Title: Gluconacetobacter diazotrophicus GDI0231 – Putative 3-oxoacyl-[acyl-carrier-protein] reductase [A9H2M9]

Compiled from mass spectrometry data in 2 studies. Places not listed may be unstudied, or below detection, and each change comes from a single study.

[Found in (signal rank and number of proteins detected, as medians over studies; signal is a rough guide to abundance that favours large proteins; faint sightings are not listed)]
cultured cells — no. 160 of 690 (1 study)

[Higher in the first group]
Gluconacetobacter diazotrophicus PAL5 cells grown to exponential phase | 2.5 mM CoCl2 vs untreated | 1.7× (n=3)
Gluconacetobacter diazotrophicus PAL5 cell cultures | 3.5 mM zinc chloride (12 h) vs untreated | 2.8× (n=3)